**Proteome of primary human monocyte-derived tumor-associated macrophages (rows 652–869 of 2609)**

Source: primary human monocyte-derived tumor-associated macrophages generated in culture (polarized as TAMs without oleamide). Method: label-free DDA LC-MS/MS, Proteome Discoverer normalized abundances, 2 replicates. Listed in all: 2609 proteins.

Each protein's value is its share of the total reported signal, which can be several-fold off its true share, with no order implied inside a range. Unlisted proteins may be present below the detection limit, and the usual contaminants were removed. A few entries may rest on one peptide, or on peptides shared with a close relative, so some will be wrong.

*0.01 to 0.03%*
gene,name
ABRACL,Costars family protein ABRACL
AGPS,"Alkyldihydroxyacetonephosphate synthase, peroxisomal"
AK2,"Adenylate kinase 2, mitochondrial"
AKAP1,"A-kinase anchor protein 1, mitochondrial"
ALDH1A1,Aldehyde dehydrogenase 1A1
ANKFY1,Rabankyrin-5
ANXA7,Annexin A7
AP1M1,AP-1 complex subunit mu-1
AP2S1,AP-2 complex subunit sigma
APEX1,DNA repair nuclease/redox regulator APEX1
ARF6,ADP-ribosylation factor 6
ARHGAP1,Rho GTPase-activating protein 1
ARHGAP25,Rho GTPase-activating protein 25
ARL1,ADP-ribosylation factor-like protein 1
ARRB1,Beta-arrestin-1
ATG7,Ubiquitin-like modifier-activating enzyme ATG7
ATP5PB,"ATP synthase peripheral stalk subunit b, mitochondrial"
ATP5PD,"ATP synthase peripheral stalk subunit d, mitochondrial"
ATP6V0C,V-type proton ATPase 16 kDa proteolipid subunit c
ATP9B,Probable phospholipid-transporting ATPase IIB
BASP1,Brain acid soluble protein 1
BSG,Basigin
C1QBP,"Complement component 1 Q subcomponent-binding protein, mitochondrial"
C3,Complement C3
CAND1,Cullin-associated NEDD8-dissociated protein 1
CASP1,Caspase-1
CCL18,C-C motif chemokine 18
CD47,Leukocyte surface antigen CD47
CD74,HLA class II histocompatibility antigen gamma chain
CD81,CD81 antigen
CDC37,Hsp90 co-chaperone Cdc37
CELF3,CUGBP Elav-like family member 3
CLIC4,Chloride intracellular channel protein 4
CLINT1,Clathrin interactor 1
CMPK1,UMP-CMP kinase
COL3A1,Collagen alpha-1(III) chain
CPLX3,Complexin-3
CPT1A,"Carnitine O-palmitoyltransferase 1, liver isoform"
CSK,Tyrosine-protein kinase CSK
CUL3,Cullin-3
CYBA,Cytochrome b-245 light chain
CYCS,Cytochrome c
CYP1B1,Cytochrome P450 1B1
DAB2,Disabled homolog 2
DAD1,Dolichyl-diphosphooligosaccharide--protein glycosyltransferase subunit DAD1
DCTN1,Dynactin subunit 1
DDX17,Probable ATP-dependent RNA helicase DDX17
DDX5,Probable ATP-dependent RNA helicase DDX5
DHX15,ATP-dependent RNA helicase DHX15
DNAJC13,DnaJ homolog subfamily C member 13
DNM1L,Dynamin-1-like protein
DOCK2,Dedicator of cytokinesis protein 2
DYNC1I2,Cytoplasmic dynein 1 intermediate chain 2
ECE2,Endothelin-converting enzyme 2
EEA1,Early endosome antigen 1
EHD1,EH domain-containing protein 1
EIF2S3,Eukaryotic translation initiation factor 2 subunit 3
EIF3CL,Eukaryotic translation initiation factor 3 subunit C-like protein
EIF3D,Eukaryotic translation initiation factor 3 subunit D
EIF3E,Eukaryotic translation initiation factor 3 subunit E
EIF3F,Eukaryotic translation initiation factor 3 subunit F
EIF3L,Eukaryotic translation initiation factor 3 subunit L
EIF4A3,Eukaryotic initiation factor 4A-III
ELMO2,Engulfment and cell motility protein 2
EMC1,ER membrane protein complex subunit 1
EPHA10,Ephrin type-A receptor 10
ETF1,Eukaryotic peptide chain release factor subunit 1
ETFA,"Electron transfer flavoprotein subunit alpha, mitochondrial"
ETHE1,"Persulfide dioxygenase ETHE1, mitochondrial"
FCGRT,IgG receptor FcRn large subunit p51
FKBP15,FK506-binding protein 15
FKBP4,Peptidyl-prolyl cis-trans isomerase FKBP4
FMNL1,Formin-like protein 1
GBA1,Lysosomal acid glucosylceramidase
GDI1,Rab GDP dissociation inhibitor alpha
GFPT1,Glutamine--fructose-6-phosphate aminotransferase [isomerizing] 1
GLCE,D-glucuronyl C5-epimerase
GLIPR2,Golgi-associated plant pathogenesis-related protein 1
GLOD4,Glyoxalase domain-containing protein 4
GRHPR,Glyoxylate reductase/hydroxypyruvate reductase
GSTK1,Glutathione S-transferase kappa 1
GTF2IRD1,General transcription factor II-I repeat domain-containing protein 1
H2AC14,Histone H2A type 1-J
H2BC21,Histone H2B type 2-E
H6PD,GDH/6PGL endoplasmic bifunctional protein
HADH,"Hydroxyacyl-coenzyme A dehydrogenase, mitochondrial"
HAUS4,HAUS augmin-like complex subunit 4
HDHD2,Haloacid dehalogenase-like hydrolase domain-containing protein 2
HINT1,Adenosine 5'-monophosphoramidase HINT1
HMGB1,High mobility group protein B1
HNMT,Histamine N-methyltransferase
HNRNPUL2,Heterogeneous nuclear ribonucleoprotein U-like protein 2
HSD17B10,3-hydroxyacyl-CoA dehydrogenase type-2
IL4I1,L-amino-acid oxidase
IMMT,MICOS complex subunit MIC60
IPO5,Importin-5
IPO7,Importin-7
IQGAP2,Ras GTPase-activating-like protein IQGAP2
KTN1,Kinectin
LAMTOR3,Ragulator complex protein LAMTOR3
LASP1,LIM and SH3 domain protein 1
LIMS1,LIM and senescent cell antigen-like-containing domain protein 1
LIPA,Lysosomal acid lipase/cholesteryl ester hydrolase
LTA4H,Leukotriene A-4 hydrolase
LYPLA2,Acyl-protein thioesterase 2
M6PR,Cation-dependent mannose-6-phosphate receptor
MACF1,"Microtubule-actin cross-linking factor 1, isoforms 1/2/3/4/5"
MAP2K1,Dual specificity mitogen-activated protein kinase kinase 1
MAPK14,Mitogen-activated protein kinase 14
MARCKS,Myristoylated alanine-rich C-kinase substrate
MIF,Macrophage migration inhibitory factor
MOB1B,MOB kinase activator 1B
MT-CO2,Cytochrome c oxidase subunit 2
MYDGF,Myeloid-derived growth factor
MYL12B,Myosin regulatory light chain 12B
MYO1E,Unconventional myosin-Ie
NACA,Nascent polypeptide-associated complex subunit alpha
NCAPH,Condensin complex subunit 2
NCF1,Neutrophil cytosol factor 1
NCF4,Neutrophil cytosol factor 4
NECAP2,Adaptin ear-binding coat-associated protein 2
NMES1,Normal mucosa of esophagus-specific gene 1 protein
NMT1,Glycylpeptide N-tetradecanoyltransferase 1
NT5C2,Cytosolic purine 5'-nucleotidase
OLA1,Obg-like ATPase 1
PAFAH1B2,Platelet-activating factor acetylhydrolase IB subunit alpha2
PAPSS1,Bifunctional 3'-phosphoadenosine 5'-phosphosulfate synthase 1
PARVG,Gamma-parvin
PATJ,InaD-like protein
PCBP2,Poly(rC)-binding protein 2
PEA15,Astrocytic phosphoprotein PEA-15
PI4K2A,Phosphatidylinositol 4-kinase type 2-alpha
PITRM1,"Presequence protease, mitochondrial"
PLCB2,"1-phosphatidylinositol 4,5-bisphosphate phosphodiesterase beta-2"
PLD3,5'-3' exonuclease PLD3
PLOD1,"Procollagen-lysine,2-oxoglutarate 5-dioxygenase 1"
PNMA8C,Paraneoplastic antigen-like protein 8C
POLR2E,"DNA-directed RNA polymerases I, II, and III subunit RPABC1"
PRDX2,Peroxiredoxin-2
PRPS1,Ribose-phosphate pyrophosphokinase 1
PSMA3,Proteasome subunit alpha type-3
PSMA4,Proteasome subunit alpha type-4
PSMB1,Proteasome subunit beta type-1
PSMC5,26S proteasome regulatory subunit 8
PSMD13,26S proteasome non-ATPase regulatory subunit 13
PSMD3,26S proteasome non-ATPase regulatory subunit 3
PSMD7,26S proteasome non-ATPase regulatory subunit 7
PSMD8,26S proteasome non-ATPase regulatory subunit 8
PTGES3,Prostaglandin E synthase 3
PXN,Paxillin
PYGB,"Glycogen phosphorylase, brain form"
RAB31,Ras-related protein Rab-31
RAB32,Ras-related protein Rab-32
RAB35,Ras-related protein Rab-35
RAB5A,Ras-related protein Rab-5A
RAB6A,Ras-related protein Rab-6A
RAB8A,Ras-related protein Rab-8A
RABEP1,Rab GTPase-binding effector protein 1
RAP1A,Ras-related protein Rap-1A
RAP2B,Ras-related protein Rap-2b
RDX,Radixin
RENBP,N-acylglucosamine 2-epimerase
RPL13,Large ribosomal subunit protein eL13
RPL21,Large ribosomal subunit protein eL21
RPL23A,Large ribosomal subunit protein uL23
RPL34,Large ribosomal subunit protein eL34
RPLP2,Large ribosomal subunit protein P2
RPS17,Small ribosomal subunit protein eS17
RPS29,Small ribosomal subunit protein uS14
RPS6,Small ribosomal subunit protein eS6
RSU1,Ras suppressor protein 1
RTCB,RNA-splicing ligase RtcB homolog
S100A4,Protein S100-A4
SCP2,Sterol carrier protein 2
SEC31A,Protein transport protein Sec31A
SEPTIN6,Septin-6
SF3B1,Splicing factor 3B subunit 1
SFPQ,"Splicing factor, proline- and glutamine-rich"
SLC25A24,Mitochondrial adenyl nucleotide antiporter SLC25A24
SMS,Spermine synthase
SNX8,Sorting nexin-8
SOAT1,Sterol O-acyltransferase 1
ST13,Hsc70-interacting protein
STAT3,Signal transducer and activator of transcription 3
STX7,Syntaxin-7
SUCLG2,"Succinate--CoA ligase [GDP-forming] subunit beta, mitochondrial"
SURF4,Surfeit locus protein 4
TAP1,Antigen peptide transporter 1
TIGAR,"Fructose-2,6-bisphosphatase TIGAR"
TMED2,Transmembrane emp24 domain-containing protein 2
TMED5,Transmembrane emp24 domain-containing protein 5
TMED7,Transmembrane emp24 domain-containing protein 7
TMEM33,Transmembrane protein 33
TMEM43,Transmembrane protein 43
TNFAIP2,Tumor necrosis factor alpha-induced protein 2
TNIK,TRAF2 and NCK-interacting protein kinase
TNPO1,Transportin-1
TPD52L2,Tumor protein D54
TPP2,Tripeptidyl-peptidase 2
TRIM28,Transcription intermediary factor 1-beta
TXNDC12,Thioredoxin domain-containing protein 12
TXNDC17,Thioredoxin domain-containing protein 17
TXNL1,Thioredoxin-like protein 1
UBE2L3,Ubiquitin-conjugating enzyme E2 L3
UBE2N,Ubiquitin-conjugating enzyme E2 N
UBE2V1,Ubiquitin-conjugating enzyme E2 variant 1
UPF2,Regulator of nonsense transcripts 2
UQCRC2,"Cytochrome b-c1 complex subunit 2, mitochondrial"
VARS1,Valine--tRNA ligase
VDAC3,Non-selective voltage-gated ion channel VDAC3
VPS4B,Vacuolar protein sorting-associated protein 4B
WASHC5,WASH complex subunit 5
XPNPEP1,Xaa-Pro aminopeptidase 1
YARS1,"Tyrosine--tRNA ligase, cytoplasmic"
YBX1,Y-box-binding protein 1
YWHAH,14-3-3 protein eta
ZFHX4,Zinc finger homeobox protein 4
ZYX,Zyxin